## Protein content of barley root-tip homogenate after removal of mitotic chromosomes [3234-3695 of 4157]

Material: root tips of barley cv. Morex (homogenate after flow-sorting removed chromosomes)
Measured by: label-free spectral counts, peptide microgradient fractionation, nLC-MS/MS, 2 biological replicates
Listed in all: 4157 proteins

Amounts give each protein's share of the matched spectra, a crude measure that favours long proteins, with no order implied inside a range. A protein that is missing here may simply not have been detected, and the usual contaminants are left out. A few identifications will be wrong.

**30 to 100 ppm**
A0A287E500, Uncharacterized protein
A0A287E506, J domain-containing protein
A0A287EWW5, Tubulin gamma chain
A0A287F807, Uncharacterized protein
A0A287FCM3, DNA ligase
A0A287GDC6, Uncharacterized protein
A0A287GLR1, GB1/RHD3-type G domain-containing protein
A0A287GLR7, GB1/RHD3-type G domain-containing protein
A0A287H0F0, Peptidylprolyl isomerase
A0A287H4G1, Arogenate dehydratase
A0A287H4L2, Arogenate dehydratase
A0A287HHG7, Helicase C-terminal domain-containing protein
A0A287HHH2, Uncharacterized protein
A0A287HHS4, DSHCT domain-containing protein
A0A287HHT2, rRNA_proc-arch domain-containing protein
A0A287HHU1, DSHCT domain-containing protein
A0A287HHW2, Uncharacterized protein
A0A287HHX2, Uncharacterized protein
A0A287HHY6, Uncharacterized protein
A0A287I9H2, J domain-containing protein
A0A287IKA2, Uncharacterized protein
A0A287IKA5, Uncharacterized protein
A0A287IKA6, Uncharacterized protein
A0A287IKA7, Uncharacterized protein
A0A287IKB1, Uncharacterized protein
A0A287IKE7, Uncharacterized protein
A0A287IKG4, Uncharacterized protein
A0A287J9C6, Uncharacterized protein
A0A287L123, Uncharacterized protein
A0A287L2X2, N-acetyltransferase domain-containing protein
A0A287L777, Malate dehydrogenase
A0A287L780, Malate dehydrogenase
A0A287LLH5, Uncharacterized protein
A0A287LLI6, Uncharacterized protein
A0A287MWD1, C2 domain-containing protein
A0A287MWD5, C2 domain-containing protein
A0A287MWE1, C2 domain-containing protein
A0A287MWE2, C2 domain-containing protein
A0A287MWE3, C2 domain-containing protein
A0A287NFD3, Uncharacterized protein
A0A287NFD8, Uncharacterized protein
A0A287NFE3, Uncharacterized protein
A0A287NFP6, Uncharacterized protein
A0A287PMV0, FAD_binding_3 domain-containing protein
A0A287PMV5, FAD_binding_3 domain-containing protein
A0A287QQF7, Uncharacterized protein
A0A287QYH2, Plug_translocon domain-containing protein
A0A287RD60, WD_REPEATS_REGION domain-containing protein
A0A287SG11, Uncharacterized protein
A0A287SG34, Uncharacterized protein
A0A287SHZ5, OTU domain-containing protein
A0A287U8W7, Uncharacterized protein
A0A287X2E8, UBIQUITIN_CONJUGAT_2 domain-containing protein
A0A287XWV4, S5 DRBM domain-containing protein
A0A287XX09, S5 DRBM domain-containing protein
LOC123413342, Serine-threonine kinase receptor-associated protein
LOC123425158, Uncharacterized protein
LOC123446796, C2 domain-containing protein
LOC123446970, Predicted protein
M0UHS9, Uncharacterized protein
M0UHT3, DSHCT domain-containing protein
M0VL19, Uncharacterized protein
M0VRE4, S5 DRBM domain-containing protein
M0VU56, WD_REPEATS_REGION domain-containing protein
M0XKQ7, WD_REPEATS_REGION domain-containing protein
M0Y7A7, Methyltransf_11 domain-containing protein

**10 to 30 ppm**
A0A287DV25, Sulfotransferase
A0A287E2H7, Proteasome subunit beta
A0A287E2R9, Uncharacterized protein
A0A287E3P2, Uncharacterized protein
A0A287E527, Uncharacterized protein
A0A287EK01, Uncharacterized protein
A0A287EVK5, AIG1-type G domain-containing protein
A0A287EVL7, AIG1-type G domain-containing protein
A0A287EX42, Usp domain-containing protein
A0A287EX51, Usp domain-containing protein
A0A287EYJ0, Complex1_30kDa domain-containing protein
A0A287F5K5, Uncharacterized protein
A0A287F5Y8, Gln-synt_C domain-containing protein
A0A287F5Y9, Gln-synt_C domain-containing protein
A0A287F5Z4, Complex1_30kDa domain-containing protein
A0A287F6F9, Inosine triphosphate pyrophosphatase
A0A287F8K1, Uncharacterized protein
A0A287F8K3, Uncharacterized protein
A0A287F8K4, Uncharacterized protein
A0A287F8L0, Uncharacterized protein
A0A287F8L1, Uncharacterized protein
A0A287F8L5, Uncharacterized protein
A0A287F8M2, Uncharacterized protein
A0A287FCW1, PRP1_N domain-containing protein
A0A287FCX4, TPR_REGION domain-containing protein
A0A287FF12, Uncharacterized protein
A0A287FF16, Uncharacterized protein
A0A287FF18, Uncharacterized protein
A0A287FF22, Uncharacterized protein
A0A287FF24, Uncharacterized protein
A0A287FF47, Uncharacterized protein
A0A287FF51, Uncharacterized protein
A0A287FF63, Uncharacterized protein
A0A287FF73, Uncharacterized protein
A0A287FH00, Uncharacterized protein
A0A287FI81, Uncharacterized protein
A0A287FI90, Uncharacterized protein
A0A287FIA9, Uncharacterized protein
A0A287G4N5, Uncharacterized protein
A0A287GAM8, Uncharacterized protein
A0A287GAN0, Uncharacterized protein
A0A287GGX7, Non-specific serine/threonine protein kinase
A0A287GGY8, Non-specific serine/threonine protein kinase
A0A287GH00, Non-specific serine/threonine protein kinase
A0A287GLA0, UBIQUITIN_CONJUGAT_2 domain-containing protein
A0A287GLB5, UBIQUITIN_CONJUGAT_2 domain-containing protein
A0A287HAL4, Uncharacterized protein
A0A287HAN1, ADH_zinc_N domain-containing protein
A0A287HAT9, ADH_zinc_N domain-containing protein
A0A287HCS7, Glutamine amidotransferase type-2 domain-containing protein
A0A287HCV8, Glutamine amidotransferase type-2 domain-containing protein
A0A287HFW2, Thymidylate_kin domain-containing protein
A0A287HG35, Thymidylate_kin domain-containing protein
A0A287HXU2, PPM-type phosphatase domain-containing protein
A0A287I6V6, Protein kinase domain-containing protein
A0A287I6Y2, Protein kinase domain-containing protein
A0A287I708, Protein kinase domain-containing protein
A0A287I762, Protein kinase domain-containing protein
A0A287I763, Protein kinase domain-containing protein
A0A287I767, Protein kinase domain-containing protein
A0A287I9Q3, Importin N-terminal domain-containing protein
A0A287I9Q6, Cse1 domain-containing protein
A0A287I9S5, Cse1 domain-containing protein
A0A287IBR3, Uncharacterized protein
A0A287IBT0, Uncharacterized protein
A0A287IBX2, Uncharacterized protein
A0A287IM18, Glutamine amidotransferase type-1 domain-containing protein
A0A287IM19, Glutamine amidotransferase type-1 domain-containing protein
A0A287IRK5, Endoglucanase
A0A287IRN5, Endoglucanase
A0A287IVT9, Knot1 domain-containing protein
A0A287IVV9, Knot1 domain-containing protein
A0A287IVY9, Knot1 domain-containing protein
A0A287JGV4, Uncharacterized protein
A0A287JS53, Na_H_Exchanger domain-containing protein
A0A287JS58, Na_H_Exchanger domain-containing protein
A0A287JSC1, Na_H_Exchanger domain-containing protein
A0A287JSD0, Na_H_Exchanger domain-containing protein
A0A287JSD2, Na_H_Exchanger domain-containing protein
A0A287JSD7, Na_H_Exchanger domain-containing protein
A0A287JUT1, Dolichyl-diphosphooligosaccharide--protein glycosyltransferase subunit 1
A0A287JV63, Uncharacterized protein
A0A287JV67, Uncharacterized protein
A0A287JV81, Uncharacterized protein
A0A287JVG6, Uncharacterized protein
A0A287JWJ4, Ribosomal_L2_C domain-containing protein
A0A287K236, PB1 domain-containing protein
A0A287K243, PB1 domain-containing protein
A0A287K274, PB1 domain-containing protein
A0A287K278, PB1 domain-containing protein
A0A287K2A4, PB1 domain-containing protein
A0A287KEI6, tRNA-synt_1 domain-containing protein
A0A287KEM8, tRNA-synt_1 domain-containing protein
A0A287KGB3, Uncharacterized protein
A0A287KHS9, TPR_REGION domain-containing protein
A0A287KHT0, TPR_REGION domain-containing protein
A0A287KM95, Reticulon-like protein
A0A287KMB8, Reticulon-like protein
A0A287KUK2, PCI domain-containing protein
A0A287L4R4, Beta-adaptin-like protein
A0A287L4R7, Beta-adaptin-like protein
A0A287L4S0, Beta-adaptin-like protein
A0A287L4T1, Beta-adaptin-like protein
A0A287L4T3, Beta-adaptin-like protein
A0A287L4T6, Beta-adaptin-like protein
A0A287LA37, UBIQUITIN_CONJUGAT_2 domain-containing protein
A0A287LA55, AAA domain-containing protein
A0A287LA57, UBIQUITIN_CONJUGAT_2 domain-containing protein
A0A287LM59, AAA domain-containing protein
A0A287LPR2, USP domain-containing protein
A0A287LPR6, Uncharacterized protein
A0A287LPR8, Uncharacterized protein
A0A287LPS0, USP domain-containing protein
A0A287LPS6, USP domain-containing protein
A0A287LPS7, USP domain-containing protein
A0A287LPS8, USP domain-containing protein
A0A287LPS9, USP domain-containing protein
A0A287LPT1, Uncharacterized protein
A0A287LPT4, Uncharacterized protein
A0A287LPT6, USP domain-containing protein
A0A287LPT8, USP domain-containing protein
A0A287LPT9, USP domain-containing protein
A0A287LPU4, Uncharacterized protein
A0A287LPU6, Uncharacterized protein
A0A287LPV1, USP domain-containing protein
A0A287LTM6, Uncharacterized protein
A0A287LZG6, Uncharacterized protein
A0A287LZH2, Uncharacterized protein
A0A287LZH7, Uncharacterized protein
A0A287LZI5, Uncharacterized protein
A0A287M5K6, Structural maintenance of chromosomes protein
A0A287M5L0, Structural maintenance of chromosomes protein
A0A287M5L1, Structural maintenance of chromosomes protein
A0A287M5L3, Structural maintenance of chromosomes protein
A0A287M5L4, Structural maintenance of chromosomes protein
A0A287M5L5, Structural maintenance of chromosomes protein
A0A287M5N0, Structural maintenance of chromosomes protein
A0A287M5N4, Structural maintenance of chromosomes protein
A0A287M5N6, Structural maintenance of chromosomes protein
A0A287M5N7, Structural maintenance of chromosomes protein
A0A287M759, Uncharacterized protein
A0A287MGS3, MGS domain-containing protein
A0A287NDI2, Alcohol dehydrogenase
A0A287NDM2, Alcohol dehydrogenase
A0A287NDZ5, Alcohol dehydrogenase
A0A287NDZ7, Alcohol dehydrogenase
A0A287NLA4, Uncharacterized protein
A0A287NLC1, Uncharacterized protein
A0A287NLC5, AMP-binding domain-containing protein
A0A287NLD0, Uncharacterized protein
A0A287NLG6, AMP-binding domain-containing protein
A0A287NLH6, Uncharacterized protein
A0A287NLI2, Uncharacterized protein
A0A287NLN3, AMP-binding domain-containing protein
A0A287NLR3, Uncharacterized protein
A0A287NLR7, Uncharacterized protein
A0A287NN06, Uncharacterized protein
A0A287NN07, Uncharacterized protein
A0A287NNT6, Citrate_bind domain-containing protein
A0A287NUF6, PHB domain-containing protein
A0A287NV58, PHB domain-containing protein
A0A287NVA7, Protein transport protein SEC23
A0A287NVU9, Protein transport protein SEC23
A0A287NVV4, Protein transport protein SEC23
A0A287P8Y6, Bac_surface_Ag domain-containing protein
A0A287P9Z4, tRNA (guanine(26)-N(2))-dimethyltransferase
A0A287PA64, Uncharacterized protein
A0A287PCV9, Uncharacterized protein
A0A287PCY8, Uncharacterized protein
A0A287PD17, Uncharacterized protein
A0A287PDC0, Uncharacterized protein
A0A287PMA3, Uncharacterized protein
A0A287PMI4, Uncharacterized protein
A0A287PPV5, Uncharacterized protein
A0A287PVS9, Dolichyl-diphosphooligosaccharide--protein glycosyltransferase subunit 1
A0A287PVU4, Dolichyl-diphosphooligosaccharide--protein glycosyltransferase subunit 1
A0A287PVU6, Dolichyl-diphosphooligosaccharide--protein glycosyltransferase subunit 1
A0A287PVW2, Dolichyl-diphosphooligosaccharide--protein glycosyltransferase subunit 1
A0A287PWR0, Dolichyl-diphosphooligosaccharide--protein glycosyltransferase subunit 1
A0A287Q325, Uncharacterized protein
A0A287Q331, Uncharacterized protein
A0A287Q332, Uncharacterized protein
A0A287Q333, Uncharacterized protein
A0A287Q337, Uncharacterized protein
A0A287Q3A0, Uncharacterized protein
A0A287Q3A5, Uncharacterized protein
A0A287Q3T9, Uncharacterized protein
A0A287Q3U2, Uncharacterized protein
A0A287QAX7, OBG-type G domain-containing protein
A0A287QBI1, Uncharacterized protein
A0A287QQP4, Probable bifunctional methylthioribulose-1-phosphate dehydratase/enolase-phosphatase E1
A0A287QQT5, Probable bifunctional methylthioribulose-1-phosphate dehydratase/enolase-phosphatase E1
A0A287QRD3, PlsC domain-containing protein
A0A287QU86, Uncharacterized protein
A0A287QUA7, Uncharacterized protein
A0A287QUN8, Uncharacterized protein
A0A287QUP8, Uncharacterized protein
A0A287QUQ7, Uncharacterized protein
A0A287R628, RPOLD domain-containing protein
A0A287R8N0, GFO_IDH_MocA domain-containing protein
A0A287R9G7, TPT domain-containing protein
A0A287R9R4, TPT domain-containing protein
A0A287RM17, Aminotran_1_2 domain-containing protein
A0A287RM73, Aminotran_1_2 domain-containing protein
A0A287RMY2, PKS_ER domain-containing protein
A0A287RN30, PKS_ER domain-containing protein
A0A287RXP4, Proteasome subunit beta
A0A287RXT6, Proteasome subunit beta type
A0A287RXX8, Proteasome subunit beta
A0A287SBQ6, DUF642 domain-containing protein
A0A287SBQ7, Uncharacterized protein
A0A287SBW8, DUF642 domain-containing protein
A0A287SEY6, Semialdhyde_dh domain-containing protein
A0A287SEZ9, Semialdhyde_dh domain-containing protein
A0A287SF25, Semialdhyde_dh domain-containing protein
A0A287SF75, Semialdhyde_dh domain-containing protein
A0A287SHQ9, ADF-H domain-containing protein
A0A287SI01, Inosine-5'-monophosphate dehydrogenase
A0A287SIM1, Uncharacterized protein
A0A287SIN8, COPIIcoated_ERV domain-containing protein
A0A287SN11, Vacuolar protein sorting-associated protein 35
A0A287SPW0, Proteasome subunit beta
A0A287STC3, Uncharacterized protein
A0A287STC9, Uncharacterized protein
A0A287STD5, Uncharacterized protein
A0A287STF3, Uncharacterized protein
A0A287STI0, Uncharacterized protein
A0A287STK4, Uncharacterized protein
A0A287T7Q8, Uncharacterized protein
A0A287T7Y2, Uncharacterized protein
A0A287T7Z0, Uncharacterized protein
A0A287T7Z2, Uncharacterized protein
A0A287T7Z5, Uncharacterized protein
A0A287T7Z7, Uncharacterized protein
A0A287T801, Uncharacterized protein
A0A287T808, Uncharacterized protein
A0A287TBL7, Eukaryotic translation initiation factor 3 subunit J
A0A287TBU3, Eukaryotic translation initiation factor 3 subunit J
A0A287TC63, Uncharacterized protein
A0A287TC71, Uncharacterized protein
A0A287TCE4, Uncharacterized protein
A0A287TGV6, Uncharacterized protein
A0A287TJ30, TOG domain-containing protein
A0A287TUP0, AB hydrolase-1 domain-containing protein
A0A287TUT1, AB hydrolase-1 domain-containing protein
A0A287TUV3, AB hydrolase-1 domain-containing protein
A0A287UB67, Phenylalanine ammonia-lyase
A0A287UC20, Uncharacterized protein
A0A287UF86, Glutathione peroxidase
A0A287UF89, Glutathione peroxidase
A0A287UF97, Glutathione peroxidase
A0A287UHK7, Uncharacterized protein
A0A287UHL1, Uncharacterized protein
A0A287UHL5, M20_dimer domain-containing protein
A0A287UHM0, M20_dimer domain-containing protein
A0A287UHN4, Uncharacterized protein
A0A287UHN9, Uncharacterized protein
A0A287UHP8, Uncharacterized protein
A0A287UHP9, M20_dimer domain-containing protein
A0A287UHQ7, Uncharacterized protein
A0A287UHR2, M20_dimer domain-containing protein
A0A287UHR4, M20_dimer domain-containing protein
A0A287UHR7, Uncharacterized protein
A0A287UHR9, M20_dimer domain-containing protein
A0A287UHS2, M20_dimer domain-containing protein
A0A287UI04, Uncharacterized protein
A0A287UI09, Uncharacterized protein
A0A287UI19, M20_dimer domain-containing protein
A0A287UR54, Uncharacterized protein
A0A287URK3, Uncharacterized protein
A0A287UVZ2, Uncharacterized protein
A0A287UVZ8, Uncharacterized protein
A0A287VFJ4, Uncharacterized protein
A0A287VFK5, Uncharacterized protein
A0A287VFL0, Uncharacterized protein
A0A287VFN8, Uncharacterized protein
A0A287VFP4, Uncharacterized protein
A0A287VFT0, Uncharacterized protein
A0A287VFT5, Uncharacterized protein
A0A287VJQ7, 3-phosphoshikimate 1-carboxyvinyltransferase
A0A287VK38, 3-phosphoshikimate 1-carboxyvinyltransferase
A0A287VN80, Uncharacterized protein
A0A287VNA1, Uncharacterized protein
A0A287VNB6, Uncharacterized protein
A0A287VNC2, Uncharacterized protein
A0A287VNP5, Uncharacterized protein
A0A287VNQ0, Uncharacterized protein
A0A287W2Z0, AAA domain-containing protein
A0A287W337, AAA domain-containing protein
A0A287W4A7, Uncharacterized protein
A0A287W4B6, Uncharacterized protein
A0A287W500, Uncharacterized protein
A0A287WBW5, Uncharacterized protein
A0A287WC09, Uncharacterized protein
A0A287WHV8, Uncharacterized protein
A0A287WHY3, Uncharacterized protein
A0A287WI20, Uncharacterized protein
A0A287WL46, Methionine aminopeptidase 2
A0A287WMZ3, Pyr_redox_2 domain-containing protein
A0A287WT02, Transmembrane 9 superfamily member
A0A287WT07, Transmembrane 9 superfamily member
A0A287WT10, Transmembrane 9 superfamily member
A0A287WT15, Transmembrane 9 superfamily member
A0A287WT86, Transmembrane 9 superfamily member
A0A287WT87, Transmembrane 9 superfamily member
A0A287WT91, Transmembrane 9 superfamily member
A0A287WWA1, Aha1_N domain-containing protein
A0A287WY32, Uncharacterized protein
A0A287WY50, Uncharacterized protein
A0A287WY53, Uncharacterized protein
A0A287WY69, Uncharacterized protein
A0A287WYC3, Uncharacterized protein
A0A287WYC8, Uncharacterized protein
A0A287WYD3, Uncharacterized protein
A0A287WYD8, Uncharacterized protein
A0A287WYE4, Uncharacterized protein
A0A287WYG1, Uncharacterized protein
A0A287X2V6, NTP_transferase domain-containing protein
A0A287X2W1, NTP_transferase domain-containing protein
A0A287X2W6, Uncharacterized protein
A0A287X2X0, Uncharacterized protein
A0A287X331, NTP_transferase domain-containing protein
A0A287X347, Uncharacterized protein
A0A287X358, Uncharacterized protein
A0A287X362, Uncharacterized protein
A0A287X367, Uncharacterized protein
A0A287X383, NTP_transferase domain-containing protein
A0A287X388, NTP_transferase domain-containing protein
A0A287X3C9, Uncharacterized protein
A0A287X3F8, Uncharacterized protein
A0A287X3J4, Uncharacterized protein
A0A287XVJ9, IGPS domain-containing protein
A0A287XVS5, IGPS domain-containing protein
A0A287XVT0, IGPS domain-containing protein
A0A287XVX3, IGPS domain-containing protein
A0A287XVX8, IGPS domain-containing protein
A0A287XX76, Proteasome subunit beta
A0A287XXT8, Fe2OG dioxygenase domain-containing protein
A0A287XXU3, Fe2OG dioxygenase domain-containing protein
A0A287XXY5, Fe2OG dioxygenase domain-containing protein
A0A287XXZ0, Fe2OG dioxygenase domain-containing protein
A0A287XZQ3, Uncharacterized protein
A0A287Y035, Uncharacterized protein
Cel5, Endoglucanase
F2DGP2, Predicted protein
LOC123395506, GFO_IDH_MocA domain-containing protein
LOC123395936, Annexin
LOC123399910, Predicted protein
LOC123401091, Predicted protein
LOC123401299, Pentacotripeptide-repeat region of PRORP domain-containing protein
LOC123401339, Predicted protein
LOC123401798, hydroxycinnamoyl-CoA:5-hydroxyanthranilate N-hydroxycinnamoyltransferase
LOC123402047, Eukaryotic translation initiation factor 3 subunit J
LOC123403355, Proteasome subunit beta
LOC123406958, Predicted protein
LOC123407475, Nucleolar GTP-binding protein 1
LOC123409410, Plantacyanin
LOC123410260, Signal recognition particle receptor subunit beta
LOC123427406, Abhydrolase_3 domain-containing protein
LOC123432895, Predicted protein
LOC123434210, SH3 domain-containing protein
LOC123435347, Glutathione S-transferase
LOC123443541, COP9 signalosome complex subunit 2
LOC123443778, Predicted protein
LOC123444223, Predicted protein
LOC123444948, Predicted protein
LOC123445020, Structural maintenance of chromosomes protein
LOC123449488, RNA helicase
LOC123449942, Small nuclear ribonucleoprotein Sm D2
LOC123449978, Uncharacterized protein
LOC123451990, 1-acylglycerol-3-phosphate O-acyltransferase
LOC123452557, Predicted protein
LOC123452800, Predicted protein
LOC123452941, Peptidyl-prolyl cis-trans isomerase
M0UFT6, Inosine-5'-monophosphate dehydrogenase
M0UU32, Protein kinase domain-containing protein
M0V9A9, Uncharacterized protein
M0VZB9, Uncharacterized protein
M0WKB6, Uncharacterized protein
M0WTA0, Thymidylate_kin domain-containing protein
M0WYH0, Aminotran_1_2 domain-containing protein
M0X0M4, Uncharacterized protein
M0X4P9, Uncharacterized protein
M0XEX8, Uncharacterized protein
M0XGR0, Uncharacterized protein
M0XGR1, Uncharacterized protein
M0XQF7, Protein kinase domain-containing protein
M0XR77, Uncharacterized protein
M0YAL0, Uncharacterized protein
M0YWK0, Ribosomal_L2_C domain-containing protein
M0Z109, Uncharacterized protein
M0Z111, Uncharacterized protein
M0Z112, Uncharacterized protein
M0Z8N2, Uncharacterized protein
M0Z968, Dolichyl-diphosphooligosaccharide--protein glycosyltransferase subunit 1
nad9_2, NADH dehydrogenase subunit 9